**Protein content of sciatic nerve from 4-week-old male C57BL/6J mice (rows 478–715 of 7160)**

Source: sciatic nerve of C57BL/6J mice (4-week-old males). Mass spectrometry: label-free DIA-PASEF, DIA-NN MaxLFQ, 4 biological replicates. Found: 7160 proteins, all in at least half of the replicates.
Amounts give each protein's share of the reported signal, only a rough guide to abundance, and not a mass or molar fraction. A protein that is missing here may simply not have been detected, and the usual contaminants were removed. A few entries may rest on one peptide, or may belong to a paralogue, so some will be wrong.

478. Cdc42, Cell division control protein 42 homolog: 360 ppm
479. Ap2b1, AP-2 complex subunit beta: 360 ppm
480. Clic4, Chloride intracellular channel protein 4: 360 ppm
481. Rpsa, Small ribosomal subunit protein uS2: 350 ppm
482. Aqp1, Aquaporin-1: 350 ppm
483. Lamp1, Lysosome-associated membrane glycoprotein 1: 350 ppm
484. Itgb6, Integrin beta-6: 350 ppm
485. B2m, Beta-2-microglobulin: 350 ppm
486. Ighg1: 350 ppm
487. Arpc5, Actin-related protein 2/3 complex subunit 5: 350 ppm
488. Idi1, Isopentenyl-diphosphate Delta-isomerase 1: 350 ppm
489. Immt, MICOS complex subunit Mic60: 350 ppm
490. Eef1a2, Elongation factor 1-alpha 2: 350 ppm
491. Apod, Apolipoprotein D: 350 ppm
492. Hspa4, Heat shock 70 kDa protein 4: 350 ppm
493. Qki, KH domain-containing RNA-binding protein QKI: 350 ppm
494. Actn1/Actn2/Actn3/…, Alpha-actinin-1: 350 ppm
495. Rab5a/Rab5b/Rab5c, Ras-related protein Rab-5A: 350 ppm
496. Gstp1, Glutathione S-transferase P 1: 350 ppm
497. Fmod, Fibromodulin: 350 ppm
498. Pdia6, Protein disulfide-isomerase A6: 350 ppm
499. Acp1, Low molecular weight phosphotyrosine protein phosphatase: 350 ppm
500. Lin7c, Protein lin-7 homolog C: 340 ppm
501. Anxa4, Annexin A4: 340 ppm
502. Rpl6, Large ribosomal subunit protein eL6: 340 ppm
503. Blvrb, Flavin reductase (NADPH): 340 ppm
504. Ddt, D-dopachrome decarboxylase: 340 ppm
505. Acadm, Medium-chain specific acyl-CoA dehydrogenase, mitochondrial: 340 ppm
506. Clic1, Chloride intracellular channel protein 1: 340 ppm
507. Slc4a1, Band 3 anion transport protein: 340 ppm
508. Rps13, Small ribosomal subunit protein uS15: 340 ppm
509. Atp1b3, Sodium/potassium-transporting ATPase subunit beta-3: 340 ppm
510. Rnh1, Ribonuclease inhibitor: 340 ppm
511. Idh2, Isocitrate dehydrogenase [NADP], mitochondrial: 340 ppm
512. Psmb6, Proteasome subunit beta type-6: 340 ppm
513. Col5a2, Collagen alpha-2(V) chain: 340 ppm
514. Ppa1, Inorganic pyrophosphatase: 340 ppm
515. Dlat, Dihydrolipoyllysine-residue acetyltransferase component of pyruvate dehydrogenase complex, mitochondrial: 340 ppm
516. Atp5if1, ATPase inhibitor, mitochondrial: 340 ppm
517. Dbi, Acyl-CoA-binding protein: 330 ppm
518. Phb2, Prohibitin-2: 330 ppm
519. Eef1d, Elongation factor 1-delta: 330 ppm
520. Endod1, Endonuclease domain-containing 1 protein: 330 ppm
521. Pals2, Protein PALS2: 330 ppm
522. Hspa9, Stress-70 protein, mitochondrial: 330 ppm
523. Ap2m1, AP-2 complex subunit mu: 330 ppm
524. Ube2v1/Ube2v2, Ubiquitin-conjugating enzyme E2 variant 1: 330 ppm
525. Rpl23, Large ribosomal subunit protein uL14: 330 ppm
526. Atp6v1b2, V-type proton ATPase subunit B, brain isoform: 330 ppm
527. Dnttip2, Deoxynucleotidyltransferase terminal-interacting protein 2: 330 ppm
528. Rpl35, Large ribosomal subunit protein uL29: 330 ppm
529. Pllp, Plasmolipin: 330 ppm
530. Oxct1, Succinyl-CoA:3-ketoacid coenzyme A transferase 1, mitochondrial: 330 ppm
531. Rsu1, Ras suppressor protein 1: 330 ppm
532. Fkbp2, Peptidyl-prolyl cis-trans isomerase FKBP2: 330 ppm
533. Actn4, Alpha-actinin-4: 330 ppm
534. Rab5c, Ras-related protein Rab-5C: 330 ppm
535. Psma5, Proteasome subunit alpha type-5: 330 ppm
536. Cct2, T-complex protein 1 subunit beta: 330 ppm
537. Clta, Clathrin light chain A: 330 ppm
538. Atp5pd, ATP synthase peripheral stalk subunit d, mitochondrial: 320 ppm
539. Stmn2, Stathmin-2: 320 ppm
540. Ndufa4, Cytochrome c oxidase subunit NDUFA4: 320 ppm
541. Ube2m, NEDD8-conjugating enzyme Ubc12: 320 ppm
542. Ppp2ca/Ppp2cb, Serine/threonine-protein phosphatase 2A catalytic subunit alpha isoform: 320 ppm
543. Ppp3ca, Protein phosphatase 3 catalytic subunit alpha: 320 ppm
544. Qdpr, Dihydropteridine reductase: 320 ppm
545. Ndufa13, NADH dehydrogenase [ubiquinone] 1 alpha subcomplex subunit 13: 320 ppm
546. Nsdhl, Sterol-4-alpha-carboxylate 3-dehydrogenase, decarboxylating: 320 ppm
547. Adh5, Alcohol dehydrogenase class-3: 320 ppm
548. Acta2/Actc1/Actg2, Actin, aortic smooth muscle: 320 ppm
549. Actr1a/Actr1b, Alpha-centractin: 310 ppm
550. Ank1, Ankyrin-1: 310 ppm
551. Ppp1cb, Serine/threonine-protein phosphatase PP1-beta catalytic subunit: 310 ppm
552. Ftl1, Ferritin light chain 1: 310 ppm
553. Npm1, Nucleophosmin: 310 ppm
554. Rpl7a, Large ribosomal subunit protein eL8: 310 ppm
555. Cct3, T-complex protein 1 subunit gamma: 310 ppm
556. Sod2, Superoxide dismutase [Mn], mitochondrial: 310 ppm
557. Lin7a/Lin7b/Lin7c, Protein lin-7 homolog A: 310 ppm
558. Acot1/Acot2/Acot5/…, Acyl-coenzyme A thioesterase 1: 310 ppm
559. Lasp1, LIM and SH3 domain protein 1: 310 ppm
560. Ncl, Nucleolin: 310 ppm
561. Gnai3, Guanine nucleotide-binding protein G(i) subunit alpha-3: 310 ppm
562. Ckap4, Cytoskeleton-associated protein 4: 310 ppm
563. Psmb7, Proteasome subunit beta type-7: 310 ppm
564. Igh-1a: 310 ppm
565. Epb41l1/Epb41l2/Epb41l3, Band 4.1-like protein 1: 310 ppm
566. Rpl27a, Large ribosomal subunit protein uL15: 310 ppm
567. Actr3, Actin-related protein 3: 310 ppm
568. Mvd, Diphosphomevalonate decarboxylase: 300 ppm
569. Sparc, SPARC: 300 ppm
570. H2az1/H2az2, Histone H2A.Z: 300 ppm
571. Apoe, Apolipoprotein E: 300 ppm
572. Arhgef1, Rho guanine nucleotide exchange factor 1: 300 ppm
573. Rcn1, Reticulocalbin-1: 300 ppm
574. Lta4h, Leukotriene A-4 hydrolase: 300 ppm
575. Prdx3, Thioredoxin-dependent peroxide reductase, mitochondrial: 300 ppm
576. Camk2a/Camk2b/Camk2d/…, Calcium/calmodulin-dependent protein kinase type II subunit alpha: 300 ppm
577. Ddx3x/Ddx3y, ATP-dependent RNA helicase DDX3X: 300 ppm
578. Map3k3, Mitogen-activated protein kinase kinase kinase 3: 300 ppm
579. Pgp, Glycerol-3-phosphate phosphatase: 300 ppm
580. Ilk, Scaffold protein ILK: 300 ppm
581. Sumo2/Sumo3, Small ubiquitin-related modifier 2: 300 ppm
582. Rabggta, Geranylgeranyl transferase type-2 subunit alpha: 300 ppm
583. Hnrnpd, Heterogeneous nuclear ribonucleoprotein D0: 300 ppm
584. Pgrmc1, Membrane-associated progesterone receptor component 1: 300 ppm
585. Dbn1, Drebrin: 300 ppm
586. Ranbp1, Ran-specific GTPase-activating protein: 300 ppm
587. Mapt, Microtubule-associated protein tau: 300 ppm
588. Tagln, Transgelin: 300 ppm
589. Cyria/Cyrib, CYFIP-related Rac1 interactor A: 300 ppm
590. Cct6a, T-complex protein 1 subunit zeta: 290 ppm
591. Ctsb, Cathepsin B: 290 ppm
592. Atp5mf, ATP synthase F(0) complex subunit f, mitochondrial: 290 ppm
593. Gnb2, Guanine nucleotide-binding protein G(I)/G(S)/G(T) subunit beta-2: 290 ppm
594. Sirt2, NAD-dependent protein deacetylase sirtuin-2: 290 ppm
595. Srsf1, Serine/arginine-rich splicing factor 1: 290 ppm
596. Rpl13a, Large ribosomal subunit protein uL13: 290 ppm
597. Sar1a/Sar1b, Small COPII coat GTPase SAR1A: 290 ppm
598. Rps26, Small ribosomal subunit protein eS26: 290 ppm
599. Vps35, Vacuolar protein sorting-associated protein 35: 290 ppm
600. Eno3, Beta-enolase: 290 ppm
601. Erp29, Endoplasmic reticulum resident protein 29: 290 ppm
602. Sars1, Serine--tRNA ligase, cytoplasmic: 290 ppm
603. Vapa, Vesicle-associated membrane protein-associated protein A: 290 ppm
604. Add3, Gamma-adducin: 290 ppm
605. Rplp0, Large ribosomal subunit protein uL10: 290 ppm
606. Septin8, Septin-8: 290 ppm
607. Arf5, ADP-ribosylation factor 5: 290 ppm
608. Actr2, Actin-related protein 2: 290 ppm
609. Rras/Rras2, Ras-related protein R-Ras: 280 ppm
610. Myh11/Myh9, Myosin-11: 280 ppm
611. Ctnnd1, Catenin delta-1: 280 ppm
612. Ahsa1, Activator of 90 kDa heat shock protein ATPase homolog 1: 280 ppm
613. S100a10, Protein S100-A10: 280 ppm
614. Phb: 280 ppm
615. Pcmt1, Protein-L-isoaspartate(D-aspartate) O-methyltransferase: 280 ppm
616. Eml2, Echinoderm microtubule-associated protein-like 2: 280 ppm
617. Mgll, Monoglyceride lipase: 280 ppm
618. Hp1bp3, Heterochromatin protein 1-binding protein 3: 280 ppm
619. Aspa, Aspartoacylase: 280 ppm
620. Rab18, Ras-related protein Rab-18: 280 ppm
621. Sccpdh, Saccharopine dehydrogenase-like oxidoreductase: 280 ppm
622. Rpn1, Dolichyl-diphosphooligosaccharide--protein glycosyltransferase subunit 1: 280 ppm
623. Arl8b, ADP-ribosylation factor-like protein 8B: 280 ppm
624. Impa1, Inositol monophosphatase 1: 280 ppm
625. Snta1, Alpha-1-syntrophin: 280 ppm
626. Rrbp1, Ribosome-binding protein 1: 280 ppm
627. Fyn/Src/Yes1, Tyrosine-protein kinase Fyn: 280 ppm
628. Rps4x, Small ribosomal subunit protein eS4: 280 ppm
629. Plin3, Perilipin-3: 280 ppm
630. Rps15a, Small ribosomal subunit protein uS8: 280 ppm
631. Dmd/Drp2, Dystrophin: 280 ppm
632. Prss33, Serine protease 33: 280 ppm, detected in 3 of 4
633. Calb2, Calretinin: 280 ppm
634. Rps16, Small ribosomal subunit protein uS9: 280 ppm
635. Rpl7, Large ribosomal subunit protein uL30: 280 ppm
636. Ganab, Neutral alpha-glucosidase AB: 280 ppm
637. Rpl15, Large ribosomal subunit protein eL15: 270 ppm
638. Avil, Advillin: 270 ppm
639. Ugp2, UTP--glucose-1-phosphate uridylyltransferase: 270 ppm
640. Psma4, Proteasome subunit alpha type-4: 270 ppm
641. Anpep, Aminopeptidase N: 270 ppm
642. Cltb, Clathrin light chain B: 270 ppm
643. Aldh7a1, Alpha-aminoadipic semialdehyde dehydrogenase: 270 ppm
644. Ap2s1, AP-2 complex subunit sigma: 270 ppm
645. Scp2, Sterol carrier protein 2: 270 ppm
646. Atp2a2, Sarcoplasmic/endoplasmic reticulum calcium ATPase 2: 270 ppm
647. Susd2, Sushi domain-containing protein 2: 270 ppm
648. Rpn2, Dolichyl-diphosphooligosaccharide--protein glycosyltransferase subunit 2: 270 ppm
649. Stxbp6, Syntaxin-binding protein 6: 270 ppm
650. Pnp, Purine nucleoside phosphorylase: 270 ppm
651. Psmb5, Proteasome subunit beta type-5: 270 ppm
652. Tcp1, T-complex protein 1 subunit alpha: 270 ppm
653. Glul, Glutamine synthetase: 270 ppm
654. Ehd4, EH domain-containing protein 4: 270 ppm
655. Anxa7, Annexin A7: 270 ppm
656. Rps20, Small ribosomal subunit protein uS10: 270 ppm
657. Fgf1, Fibroblast growth factor 1: 270 ppm
658. Uqcrfs1, Cytochrome b-c1 complex subunit Rieske, mitochondrial: 270 ppm
659. Lap3, Cytosol aminopeptidase: 270 ppm
660. Ola1, Obg-like ATPase 1: 270 ppm
661. Gc, Vitamin D-binding protein: 260 ppm
662. Ces1/Ces1c/Ces1d, Liver carboxylesterase 1: 260 ppm
663. Cpne6, Copine-6: 260 ppm
664. Kif5b, Kinesin-1 heavy chain: 260 ppm
665. Nutf2, Nuclear transport factor 2: 260 ppm
666. Fth1, Ferritin heavy chain: 260 ppm
667. Fus, RNA-binding protein FUS: 260 ppm
668. Prep, Prolyl endopeptidase: 260 ppm
669. Rpl5, Large ribosomal subunit protein uL18: 260 ppm
670. Rdx, Radixin: 260 ppm
671. Serpinb1a, Leukocyte elastase inhibitor A: 260 ppm
672. Col4a3, Collagen alpha-3(IV) chain: 260 ppm, detected in 3 of 4
673. Anp32a, Acidic leucine-rich nuclear phosphoprotein 32 family member A: 260 ppm
674. Col28a1, Collagen alpha-1(XXVIII) chain: 260 ppm
675. Nfasc, Neurofascin: 260 ppm
676. Psmb1, Proteasome subunit beta type-1: 260 ppm
677. Arf1, ADP-ribosylation factor 1: 260 ppm
678. Rpl17, Large ribosomal subunit protein uL22: 260 ppm
679. Rfc5, Replication factor C subunit 5: 260 ppm
680. Limch1, LIM and calponin homology domains-containing protein 1: 260 ppm
681. Tmpo: 260 ppm
682. Abcb9, ABC-type oligopeptide transporter ABCB9: 260 ppm
683. Rpl9, Large ribosomal subunit protein uL6: 260 ppm
684. Palm, Paralemmin-1: 250 ppm
685. Hars1, Histidine--tRNA ligase, cytoplasmic: 250 ppm
686. Sfxn3, Sideroflexin-3: 250 ppm
687. Pdcd6ip, Programmed cell death 6-interacting protein: 250 ppm
688. Sdha, Succinate dehydrogenase [ubiquinone] flavoprotein subunit, mitochondrial: 250 ppm
689. Hsd17b4, Peroxisomal multifunctional enzyme type 2: 250 ppm
690. Paics, Bifunctional phosphoribosylaminoimidazole carboxylase/phosphoribosylaminoimidazole succinocarboxamide synthetase: 250 ppm
691. Mical1, [F-actin]-monooxygenase MICAL1: 250 ppm
692. Atp6v1e1, V-type proton ATPase subunit E 1: 250 ppm
693. Rps21, Small ribosomal subunit protein eS21: 250 ppm
694. Chmp4b, Charged multivesicular body protein 4b: 250 ppm
695. Pcbp2/Pcbp3, Poly(rC)-binding protein 2: 250 ppm
696. Ap1b1/Ap2b1, AP-1 complex subunit beta-1: 250 ppm
697. Tpt1, Translationally-controlled tumor protein: 250 ppm
698. Cttn, Src substrate cortactin: 250 ppm
699. Npepps, Puromycin-sensitive aminopeptidase: 250 ppm
700. Atp2a1, Sarcoplasmic/endoplasmic reticulum calcium ATPase 1: 250 ppm
701. Pitpna/Pitpnb, Phosphatidylinositol transfer protein alpha isoform: 250 ppm
702. Rplp1, Large ribosomal subunit protein P1: 250 ppm
703. Prkcsh, Glucosidase 2 subunit beta: 250 ppm
704. Dync1i2, Cytoplasmic dynein 1 intermediate chain 2: 250 ppm
705. Hnrnph1/Hnrnph2, Heterogeneous nuclear ribonucleoprotein H: 250 ppm
706. Ddx17/Ddx5, Probable ATP-dependent RNA helicase DDX17: 250 ppm
707. Dctn2, Dynactin subunit 2: 250 ppm
708. Mpi, Mannose-6-phosphate isomerase: 240 ppm
709. Pa2g4, Proliferation-associated protein 2G4: 240 ppm
710. Slc44a2, Choline transporter-like protein 2: 240 ppm
711. Atp5f1e, ATP synthase F(1) complex subunit epsilon, mitochondrial: 240 ppm
712. Afm, Afamin: 240 ppm
713. Rpl30, Large ribosomal subunit protein eL30: 240 ppm
714. Pls3, Plastin-3: 240 ppm
715. Erp44, Endoplasmic reticulum resident protein 44: 240 ppm